# Proteasome subunit alpha type (VIT_04s0023g03690), Vitis vinifera

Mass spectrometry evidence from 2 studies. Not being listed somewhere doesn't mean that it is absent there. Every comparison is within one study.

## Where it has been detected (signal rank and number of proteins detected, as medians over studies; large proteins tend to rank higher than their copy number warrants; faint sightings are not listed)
- berry mesocarp — #530 of 1400 (1 study)
- leaf petiole (Vitis vinifera with Grapevine red blotch virus) — #1200 of 4000 (1 study)
- leaf petiole — #1300 of 3900 (1 study)
- leaf (Vitis vinifera with Grapevine red blotch virus) — #1500 of 3000 (1 study)
- leaf — #1500 of 2900 (1 study)